Title: Clcn5 (H(+)/Cl(-) exchange transporter 5) in Rattus norvegicus [P51796]

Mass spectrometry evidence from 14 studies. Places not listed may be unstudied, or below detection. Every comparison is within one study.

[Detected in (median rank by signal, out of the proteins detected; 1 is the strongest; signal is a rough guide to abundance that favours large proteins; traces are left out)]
- kidney; #1600 of 5100 (4 studies, 1200 to 1900)
- urine; #1000 of 1900 (1 study)
- Sertoli cells; #1800 of 4400 (1 study)
- primitive heart tube; #2400 of 7100 (1 study)
- kidney tubules; #2200 of 5900 (1 study)
- spermatocytes; #2000 of 4300 (1 study)
- spermatids; #2200 of 4200 (1 study)
- testis; #1900 of 2900 (1 study)
- spinal cord; #3000 of 6000 (2 studies, 2600 to 3400)
- glomerulus; #3400 of 6200 (1 study)
- heart primordium; #4500 of 7200 (1 study)
- cultured neuronal cells; #4200 of 6300 (1 study)
- bone marrow mesenchymal stromal cells; #4700 of 7300 (1 study)
- neurointermediate lobe of pituitary; #5100 of 7800 (1 study)
- INS-1E cells; #6100 of 10000 (1 study)

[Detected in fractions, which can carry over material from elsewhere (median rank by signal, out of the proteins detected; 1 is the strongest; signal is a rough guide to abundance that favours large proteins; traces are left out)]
- L6 myoblasts, membranes; #980 of 6200 (1 study)

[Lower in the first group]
- 7-day myotubes vs undifferentiated myoblasts, in membrane-enriched fraction of rat L6 myoblast cell line differentiated into myotubes: 2.1-fold (n=3)

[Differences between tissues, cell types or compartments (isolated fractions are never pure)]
- membrane fraction vs total lysate, in Rattus norvegicus INS-1E cells: 1.8-fold higher (n=3)
- kidney vs lung, in Rattus norvegicus: 6.1-fold higher (n=8, technical repeats)
- tubules vs glomeruli, after ex vivo perifusion, in Rattus norvegicus: 3.2-fold higher (n=3)